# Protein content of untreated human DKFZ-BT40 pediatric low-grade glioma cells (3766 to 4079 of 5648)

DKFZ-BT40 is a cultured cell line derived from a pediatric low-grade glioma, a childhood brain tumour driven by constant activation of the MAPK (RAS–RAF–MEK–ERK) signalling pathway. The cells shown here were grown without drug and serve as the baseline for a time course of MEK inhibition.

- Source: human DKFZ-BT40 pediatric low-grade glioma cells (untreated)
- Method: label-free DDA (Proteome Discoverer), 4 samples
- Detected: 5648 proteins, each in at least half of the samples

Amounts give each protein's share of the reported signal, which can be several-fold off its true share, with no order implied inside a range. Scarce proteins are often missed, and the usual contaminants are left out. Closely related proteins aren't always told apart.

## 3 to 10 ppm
- Alpha- and gamma-adaptin-binding protein p34 (AAGAB) [Q6PD74]
- ATP-binding cassette sub-family C member 3 (ABCC3) [O15438]
- Phosphatidylserine lipase ABHD16A (ABHD16A) [O95870]
- Actin-binding LIM protein 1 (ABLIM1) [O14639]
- Isobutyryl-CoA dehydrogenase, mitochondrial (ACAD8) [Q9UKU7]
- Malonate--CoA ligase ACSF3, mitochondrial (ACSF3) [Q4G176]
- Acetyl-coenzyme A synthetase, cytoplasmic (ACSS2) [Q9NR19]
- Type-1 angiotensin II receptor-associated protein (AGTRAP) [Q6RW13]
- RAC-alpha serine/threonine-protein kinase (AKT1) [P31749]
- Alsin (ALS2) [Q96Q42]
- Ankyrin repeat and KH domain-containing protein 1 (ANKHD1) [Q8IWZ3]
- Amyloid-beta A4 precursor protein-binding family A member 2 (APBA2) [Q99767]
- Methylthioribulose-1-phosphate dehydratase (APIP) [Q96GX9]
- Apolipoprotein L2 (APOL2) [Q9BQE5]
- Arf-GAP with Rho-GAP domain, ANK repeat and PH domain-containing protein 1 (ARAP1) [Q96P48]
- Brefeldin A-inhibited guanine nucleotide-exchange protein 2 (ARFGEF2) [Q9Y6D5]
- Rho GTPase-activating protein 5 (ARHGAP5) [Q13017]
- Rho guanine nucleotide exchange factor 10 (ARHGEF10) [O15013]
- Protein ARK2N (ARK2N) [Q96B23]
- Armadillo repeat-containing protein 8 (ARMC8) [Q8IUR7]
- ASNSD1 upstream open reading frame protein (ASDURF) [L0R819]
- Autophagy-related protein 16-1 (ATG16L1) [Q676U5]
- Cysteine protease ATG4B (ATG4B) [Q9Y4P1]
- Atlastin-2 (ATL2) [Q8NHH9]
- ATPase inhibitor, mitochondrial (ATP5IF1) [Q9UII2]
- V-type proton ATPase 116 kDa subunit a 2 (ATP6V0A2) [Q9Y487]
- ATP synthase mitochondrial F1 complex assembly factor 1 (ATPAF1) [Q5TC12]
- ATP synthase mitochondrial F1 complex assembly factor 2 (ATPAF2) [Q8N5M1]
- Serine/threonine-protein kinase ATR (ATR) [Q13535]
- Methylglutaconyl-CoA hydratase, mitochondrial (AUH) [Q13825]
- Beta-1,4-galactosyltransferase 1 (B4GALT1) [P15291]
- B-cell lymphoma 3 protein (BCL3) [P20749]
- Bleomycin hydrolase (BLMH) [Q13867]
- Ribosome biogenesis protein BMS1 homolog (BMS1) [Q14692]
- Ester hydrolase C11orf54 (C11orf54) [Q9H0W9]
- Protein C10 (C12orf57) [Q99622]
- Voltage-dependent L-type calcium channel subunit beta-2 (CACNB2) [Q08289]
- Carnosine N-methyltransferase (CARNMT1) [Q8N4J0]
- Protein CASC3 (CASC3) [O15234]
- Peripheral plasma membrane protein CASK (CASK) [O14936]
- Coiled-coil and C2 domain-containing protein 1A (CC2D1A) [Q6P1N0]
- Coiled-coil domain-containing protein 12 (CCDC12) [Q8WUD4]
- Copper chaperone for superoxide dismutase (CCS) [O14618]
- Vacuolar fusion protein CCZ1 homolog B (CCZ1B) [P86790]
- Monocyte differentiation antigen CD14 (CD14) [P08571]
- Programmed cell death 1 ligand 1 (CD274) [Q9NZQ7]
- Pre-mRNA-processing factor 17 (CDC40) [O60508]
- Cyclin-dependent kinase 20 (CDK20) [Q8IZL9]
- Cyclin-dependent kinase inhibitor 1B (CDKN1B) [P46527]
- Phosphatidate cytidylyltransferase 2 (CDS2) [O95674]
- Histone H3-like centromeric protein A (CENPA) [P49450]
- Centrosomal protein 43 (CEP43) [O95684]
- Coiled-coil-helix-coiled-coil-helix domain-containing protein 5 (CHCHD5) [Q9BSY4]
- Chromodomain-helicase-DNA-binding protein 1-like (CHD1L) [Q86WJ1]
- COX assembly mitochondrial protein homolog (CMC1) [Q7Z7K0]
- Cytochrome c oxidase assembly factor 3 homolog, mitochondrial (COA3) [Q9Y2R0]
- Conserved oligomeric Golgi complex subunit 7 (COG7) [P83436]
- COMM domain-containing protein 8 (COMMD8) [Q9NX08]
- COMM domain-containing protein 9 (COMMD9) [Q9P000]
- Heme A synthase COX15 (COX15) [Q7KZN9]
- Cystatin-C (CST3) [P01034]
- CTP synthase 2 (CTPS2) [Q9NRF8]
- Cathepsin Z (CTSZ) [Q9UBR2]
- Growth-regulated alpha protein (CXCL1) [P09341]
- Plasma membrane ascorbate-dependent reductase CYBRD1 (CYBRD1) [Q53TN4]
- Death-associated protein 1 (DAP) [P51397]
- DDB1- and CUL4-associated factor 8 (DCAF8) [Q5TAQ9]
- dCTP pyrophosphatase 1 (DCTPP1) [Q9H773]
- DCN1-like protein 3 (DCUN1D3) [Q8IWE4]
- Sphingolipid delta(4)-desaturase DES1 (DEGS1) [O15121]
- Dihydrofolate reductase (DHFR) [P00374]
- ATP-dependent RNA helicase DHX8 (DHX8) [Q14562]
- Divergent protein kinase domain 2A (DIPK2A) [Q8NDZ4]
- DnaJ homolog subfamily B member 2 (DNAJB2) [P25686]
- DnaJ homolog subfamily C member 17 (DNAJC17) [Q9NVM6]
- Dedicator of cytokinesis protein 4 (DOCK4) [Q8N1I0]
- Dedicator of cytokinesis protein 6 (DOCK6) [Q96HP0]
- Deoxyhypusine hydroxylase (DOHH) [Q9BU89]
- Cytoplasmic dynein 1 intermediate chain 1 (DYNC1I1) [O14576]
- Enhancer of mRNA-decapping protein 3 (EDC3) [Q96F86]
- Etoposide-induced protein 2.4 homolog (EI24) [O14681]
- Eukaryotic translation initiation factor 4E-binding protein 1 (EIF4EBP1) [Q13541]
- Eukaryotic translation initiation factor 4E transporter (EIF4ENIF1) [Q9NRA8]
- Histone acetyltransferase p300 (EP300) [Q09472]
- Epidermal growth factor receptor kinase substrate 8 (EPS8) [Q12929]
- Endoplasmic reticulum-Golgi intermediate compartment protein 3 (ERGIC3) [Q9Y282]
- 3'-5' exoribonuclease 1 (ERI1) [Q8IV48]
- Endoplasmic reticulum metallopeptidase 1 (ERMP1) [Q7Z2K6]
- Fidgetin-like protein 1 (FIGNL1) [Q6PIW4]
- FAD synthase (FLAD1) [Q8NFF5]
- Fibronectin type III and SPRY domain-containing protein 1 (FSD1) [Q9BTV5]
- FYVE and coiled-coil domain-containing protein 1 (FYCO1) [Q9BQS8]
- N-acetylgalactosamine-6-sulfatase (GALNS) [P34059]
- Glutamate--cysteine ligase catalytic subunit (GCLC) [P48506]
- Ribosome-releasing factor 2, mitochondrial (GFM2) [Q969S9]
- GDNF family receptor alpha-1 (GFRA1) [P56159]
- mRNA export factor GLE1 (GLE1) [Q53GS7]
- Glutaredoxin-1 (GLRX) [P35754]
- Glycolipid transfer protein (GLTP) [Q9NZD2]
- Golgi SNAP receptor complex member 2 (GOSR2) [O14653]
- Glycerol-3-phosphate acyltransferase 4 (GPAT4) [Q86UL3]
- GPN-loop GTPase 1 (GPN1) [Q9HCN4]
- Maleylacetoacetate isomerase (GSTZ1) [O43708]
- General transcription factor IIH subunit 4 (GTF2H4) [Q92759]
- 2-hydroxyacyl-CoA lyase 1 (HACL1) [Q9UJ83]
- HCLS1-associated protein X-1 (HAX1) [O00165]
- Haloacid dehalogenase-like hydrolase domain-containing protein 2 (HDHD2) [Q9H0R4]
- HEAT repeat-containing protein 6 (HEATR6) [Q6AI08]
- Beta-hexosaminidase subunit alpha (HEXA) [P06865]
- High mobility group protein 20A (HMG20A) [Q9NP66]
- Homeobox protein HMX3 (HMX3) [A6NHT5]
- Huntingtin (HTT) [P42858]
- Iron-sulfur cluster assembly factor IBA57, mitochondrial (IBA57) [Q5T440]
- Insulin-like growth factor-binding protein 2 (IGFBP2) [P18065]
- Inhibitor of nuclear factor kappa-B kinase subunit beta (IKBKB) [O14920]
- NF-kappa-B essential modulator (IKBKG) [Q9Y6K9]
- Inositol polyphosphate 1-phosphatase (INPP1) [P49441]
- Integrator complex subunit 13 (INTS13) [Q9NVM9]
- Integrator complex subunit 14 (INTS14) [Q96SY0]
- Integrator complex subunit 2 (INTS2) [Q9H0H0]
- Integrator complex subunit 4 (INTS4) [Q96HW7]
- Integrator complex subunit 6 (INTS6) [Q9UL03]
- Integrator complex subunit 8 (INTS8) [Q75QN2]
- Importin-11 (IPO11) [Q9UI26]
- Interferon regulatory factor 2-binding protein 1 (IRF2BP1) [Q8IU81]
- Interferon regulatory factor 3 (IRF3) [Q14653]
- Inositol-3-phosphate synthase 1 (ISYNA1) [Q9NPH2]
- Tyrosine-protein kinase JAK1 (JAK1) [P23458]
- Kelch-like ECH-associated protein 1 (KEAP1) [Q14145]
- KH domain-containing, RNA-binding, signal transduction-associated protein 3 (KHDRBS3) [O75525]
- UPF0606 protein KIAA1549L (KIAA1549L) [Q6ZVL6]
- Chromosome-associated kinesin KIF4A (KIF4A) [O95239]
- GTPase KRas (KRAS) [P01116]
- Delta(14)-sterol reductase LBR (LBR) [Q14739]
- VIP36-like protein (LMAN2L) [Q9H0V9]
- Lon protease homolog 2, peroxisomal (LONP2) [Q86WA8]
- Leucine-rich repeat and calponin homology domain-containing protein 4 (LRCH4) [O75427]
- Protein LZIC (LZIC) [Q8WZA0]
- Transcription factor MafF (MAFF) [Q9ULX9]
- Microtubule-associated protein 2 (MAP2) [P11137]
- MAP kinase-activated protein kinase 2 (MAPKAPK2) [P49137]
- Methyl-CpG-binding domain protein 2 (MBD2) [Q9UBB5]
- Multiple coagulation factor deficiency protein 2 (MCFD2) [Q8NI22]
- Mediator of RNA polymerase II transcription subunit 1 (MED1) [Q15648]
- Mediator of RNA polymerase II transcription subunit 8 (MED8) [Q96G25]
- Mesenteric estrogen-dependent adipogenesis protein (MEDAG) [Q5VYS4]
- Major facilitator superfamily domain-containing protein 10 (MFSD10) [Q14728]
- Mitochondrial genome maintenance exonuclease 1 (MGME1) [Q9BQP7]
- Methylated-DNA--protein-cysteine methyltransferase (MGMT) [P16455]
- Microsomal glutathione S-transferase 1 (MGST1) [P10620]
- [F-actin]-monooxygenase MICAL1 (MICAL1) [Q8TDZ2]
- CDK-activating kinase assembly factor MAT1 (MNAT1) [P51948]
- Vacuolar fusion protein MON1 homolog B (MON1B) [Q7L1V2]
- DBH-like monooxygenase protein 1 (MOXD1) [Q6UVY6]
- M-phase phosphoprotein 8 (MPHOSPH8) [Q99549]
- rRNA methyltransferase 3, mitochondrial (MRM3) [Q9HC36]
- Large ribosomal subunit protein uL16m (MRPL16) [Q9NX20]
- Large ribosomal subunit protein uL23m (MRPL23) [Q16540]
- Small ribosomal subunit protein bS6m (MRPS6) [P82932]
- DNA mismatch repair protein Msh3 (MSH3) [P20585]
- NADH-ubiquinone oxidoreductase chain 5 (MT-ND5) [P03915]
- Metastasis-associated protein MTA3 (MTA3) [Q9BTC8]
- Phosphatidylinositol-3,5-bisphosphate 3-phosphatase MTMR2 (MTMR2) [Q13614]
- Myeloid differentiation primary response protein MyD88 (MYD88) [Q99836]
- Myosin light chain 6B (MYL6B) [P14649]
- Alpha-N-acetylglucosaminidase (NAGLU) [P54802]
- Gamma-soluble NSF attachment protein (NAPG) [Q99747]
- Condensin-2 complex subunit G2 (NCAPG2) [Q86XI2]
- Nuclear receptor coactivator 7 (NCOA7) [Q8NI08]
- E3 ubiquitin-protein ligase NEDD4-like (NEDD4L) [Q96PU5]
- Serine/threonine-protein kinase Nek7 (NEK7) [Q8TDX7]
- Nexilin (NEXN) [Q0ZGT2]
- Ephexin-1 (NGEF) [Q8N5V2]
- NHS-like protein 3 (NHSL3) [Q9P206]
- Nidogen-1 (NID1) [P14543]
- Nucleoside diphosphate kinase 3 (NME3) [Q13232]
- H/ACA ribonucleoprotein complex subunit 3 (NOP10) [Q9NPE3]
- BDNF/NT-3 growth factors receptor (NTRK2) [Q16620]
- Cytosolic Fe-S cluster assembly factor NUBP1 (NUBP1) [P53384]
- 2'-5'-oligoadenylate synthase-like protein (OASL) [Q15646]
- Protein odr-4 homolog (ODR4) [Q5SWX8]
- Oxysterol-binding protein-related protein 11 (OSBPL11) [Q9BXB4]
- Oxysterol-binding protein-related protein 3 (OSBPL3) [Q9H4L5]
- Esterase OVCA2 (OVCA2) [Q8WZ82]
- 3-oxoacyl-[acyl-carrier-protein] synthase, mitochondrial (OXSM) [Q9NWU1]
- Prolyl 4-hydroxylase subunit alpha-3 (P4HA3) [Q7Z4N8]
- Transmembrane prolyl 4-hydroxylase (P4HTM) [Q9NXG6]
- Propionyl-CoA carboxylase alpha chain, mitochondrial (PCCA) [P05165]
- mRNA (2'-O-methyladenosine-N(6)-)-methyltransferase (PCIF1) [Q9H4Z3]
- Programmed cell death protein 10 (PDCD10) [Q9BUL8]
- Chronophin (PDXP) [Q96GD0]
- Protein pelota homolog (PELO) [Q9BRX2]
- Pescadillo homolog (PES1) [O00541]
- GPI inositol-deacylase (PGAP1) [Q75T13]
- Lysine-specific demethylase PHF2 (PHF2) [O75151]
- PH-interacting protein (PHIP) [Q8WWQ0]
- Phosphatidylinositol 5-phosphate 4-kinase type-2 gamma (PIP4K2C) [Q8TBX8]
- PITH domain-containing protein 1 (PITHD1) [Q9GZP4]
- Lysosomal phospholipase A and acyltransferase (PLA2G15) [Q8NCC3]
- Pleckstrin homology domain-containing family O member 1 (PLEKHO1) [Q53GL0]
- Phospholipid transfer protein (PLTP) [P55058]
- DNA polymerase alpha catalytic subunit (POLA1) [P09884]
- DNA polymerase alpha subunit B (POLA2) [Q14181]
- DNA-directed RNA polymerase II subunit GRINL1A, isoforms 4/5 (POLR2M) [Q6EEV4]
- Amidophosphoribosyltransferase (PPAT) [Q06203]
- E3 ubiquitin-protein ligase PPP1R11 (PPP1R11) [O60927]
- Proline-rich protein PRCC (PRCC) [Q92733]
- 5'-AMP-activated protein kinase subunit beta-2 (PRKAB2) [O43741]
- Mitochondrial ribonuclease P catalytic subunit (PRORP) [O15091]
- Phosphatidylserine synthase 2 (PTDSS2) [Q9BVG9]
- N-acetyltaurine hydrolase (PTER) [Q96BW5]
- Prostaglandin reductase 3 (PTGR3) [Q8N4Q0]
- Tyrosine-protein phosphatase non-receptor type 2 (PTPN2) [P17706]
- Receptor-type tyrosine-protein phosphatase epsilon (PTPRE) [P23469]
- Poliovirus receptor (PVR) [P15151]
- Uncharacterized protein FLJ45252 (Q6ZSR9)
- Rab11 family-interacting protein 1 (RAB11FIP1) [Q6WKZ4]
- Ras-related protein Rab-7L1 (RAB29) [O14966]
- Rab5 GDP/GTP exchange factor (RABGEF1) [Q9UJ41]
- RNA guanine-N7 methyltransferase activating subunit (RAMAC) [Q9BTL3]
- Retinoblastoma-associated protein (RB1) [P06400]
- RNA-binding protein 42 (RBM42) [Q9BTD8]
- RNA-binding protein 5 (RBM5) [P52756]
- RNA-binding protein 7 (RBM7) [Q9Y580]
- Retinol dehydrogenase 10 (RDH10) [Q8IZV5]
- Transcription factor RelB (RELB) [Q01201]
- RELT-like protein 1 (RELL1) [Q8IUW5]
- Inactive rhomboid protein 2 (RHBDF2) [Q6PJF5]
- Ribosomal oxygenase 2 (RIOX2) [Q8IUF8]
- E3 ubiquitin-protein ligase RNF114 (RNF114) [Q9Y508]
- Ribose-5-phosphate isomerase (RPIA) [P49247]
- Ribosomal protein uL24-like (RPL26L1) [Q9UNX3]
- Ribonuclease P protein subunit p40 (RPP40) [O75818]
- NAD(P)H oxidoreductase RTN4IP1, mitochondrial (RTN4IP1) [Q8WWV3]
- DNA-binding protein SATB2 (SATB2) [Q9UPW6]
- Protein SCAF11 (SCAF11) [Q99590]
- Stearoyl-CoA desaturase (SCD) [O00767]
- Secernin-2 (SCRN2) [Q96FV2]
- Histone-lysine N-methyltransferase SETD1B (SETD1B) [Q9UPS6]
- Endophilin-B2 (SH3GLB2) [Q9NR46]
- SH3 and PX domain-containing protein 2A (SH3PXD2A) [Q5TCZ1]
- Leucine-rich repeat protein SHOC-2 (SHOC2) [Q9UQ13]
- Mitochondrial ornithine transporter 1 (SLC25A15) [Q9Y619]
- Mitochondrial adenyl nucleotide antiporter SLC25A25 (SLC25A25) [Q6KCM7]
- Solute carrier family 25 member 32 (SLC25A32) [Q9H2D1]
- Solute carrier family 35 member E1 (SLC35E1) [Q96K37]
- Sodium/hydrogen exchanger 1 (SLC9A1) [P19634]
- Slit homolog 2 protein (SLIT2) [O94813]
- Mothers against decapentaplegic homolog 3 (SMAD3) [P84022]
- Stromal membrane-associated protein 1 (SMAP1) [Q8IYB5]
- Protein-lysine N-trimethyltransferase SMYD5 (SMYD5) [Q6GMV2]
- Sterol O-acyltransferase 1 (SOAT1) [P35610]
- Transcription factor Sp3 (SP3) [Q02447]
- Kinetochore protein Spc24 (SPC24) [Q8NBT2]
- Kinetochore protein Spc25 (SPC25) [Q9HBM1]
- Testican-1 (SPOCK1) [Q08629]
- Osteopontin (SPP1) [P10451]
- Serine racemase (SRR) [Q9GZT4]
- Double-stranded RNA-binding protein Staufen homolog 2 (STAU2) [Q9NUL3]
- Serine/threonine-protein kinase 38 (STK38) [Q15208]
- Serine/threonine-protein kinase 4 (STK4) [Q13043]
- Syntaxin-18 (STX18) [Q9P2W9]
- Formylglycine-generating enzyme (SUMF1) [Q8NBK3]
- Surfeit locus protein 6 (SURF6) [O75683]
- E3 ubiquitin-protein ligase synoviolin (SYVN1) [Q86TM6]
- Testis-expressed protein 264 (TEX264) [Q9Y6I9]
- Dimethyladenosine transferase 1, mitochondrial (TFB1M) [Q8WVM0]
- THO complex subunit 7 (THOC7) [Q6I9Y2]
- tRNA (guanine(6)-N(2))-methyltransferase THUMP3 (THUMPD3) [Q9BV44]
- Mitochondrial import inner membrane translocase subunit Tim17-B (TIMM17B) [O60830]
- Translation machinery-associated protein 16 (TMA16) [Q96EY4]
- Transmembrane protein 11, mitochondrial (TMEM11) [P17152]
- Transmembrane protein 201 (TMEM201) [Q5SNT2]
- Transmembrane protein 256 (TMEM256) [Q8N2U0]
- Transmembrane and ubiquitin-like domain-containing protein 1 (TMUB1) [Q9BVT8]
- TNFAIP3-interacting protein 1 (TNIP1) [Q15025]
- Torsin-1B (TOR1B) [O14657]
- Trafficking protein particle complex subunit 12 (TRAPPC12) [Q8WVT3]
- Trafficking protein particle complex subunit 8 (TRAPPC8) [Q9Y2L5]
- E3 ubiquitin-protein ligase TRIM47 (TRIM47) [Q96LD4]
- Pseudouridylate synthase TRUB1 (TRUB1) [Q8WWH5]
- Tetraspanin-4 (TSPAN4) [O14817]
- Testis-specific Y-encoded-like protein 1 (TSPYL1) [Q9H0U9]
- Thiosulfate:glutathione sulfurtransferase (TSTD1) [Q8NFU3]
- Tetratricopeptide repeat protein 13 (TTC13) [Q8NBP0]
- Protein tweety homolog 3 (TTYH3) [Q9C0H2]
- Dolichyl-diphosphooligosaccharide--protein glycosyltransferase subunit TUSC3 (TUSC3) [Q13454]
- Twisted gastrulation protein homolog 1 (TWSG1) [Q9GZX9]
- Uveal autoantigen with coiled-coil domains and ankyrin repeats (UACA) [Q9BZF9]
- Ubiquitin-conjugating enzyme E2 G1 (UBE2G1) [P62253]
- (E3-independent) E2 ubiquitin-conjugating enzyme (UBE2O) [Q9C0C9]
- Ubiquitin-conjugating enzyme E2 R2 (UBE2R2) [Q712K3]
- Ubiquitin-protein ligase E3A (UBE3A) [Q05086]
- Ceramide glucosyltransferase (UGCG) [Q16739]
- Nucleolar pre-ribosomal-associated protein 1 (URB1) [O60287]
- Ubiquitin carboxyl-terminal hydrolase 19 (USP19) [O94966]
- Ubiquitin carboxyl-terminal hydrolase 47 (USP47) [Q96K76]
- Vacuole membrane protein 1 (VMP1) [Q96GC9]
- Intermembrane lipid transfer protein VPS13C (VPS13C) [Q709C8]
- Vacuolar protein sorting-associated protein 53 homolog (VPS53) [Q5VIR6]
- WW domain-containing adapter protein with coiled-coil (WAC) [Q9BTA9]
- Actin nucleation-promoting factor WASL (WASL) [O00401]
- WD repeat-containing protein 74 (WDR74) [Q6RFH5]
- Wolframin (WFS1) [O76024]
- Protein Wnt-5b (WNT5B) [Q9H1J7]
- Telomerase Cajal body protein 1 (WRAP53) [Q9BUR4]
- Protein YIPF3 (YIPF3) [Q9GZM5]
- Protein YIPF4 (YIPF4) [Q9BSR8]
- Protein YIPF5 (YIPF5) [Q969M3]
- Zinc finger and BTB domain-containing protein 7A (ZBTB7A) [O95365]
- Zinc finger CCCH domain-containing protein 7B (ZC3H7B) [Q9UGR2]
- Zinc finger protein-like 1 (ZFPL1) [O95159]
- Zinc finger MYM-type protein 2 (ZMYM2) [Q9UBW7]
- Zinc finger protein 768 (ZNF768) [Q9H5H4]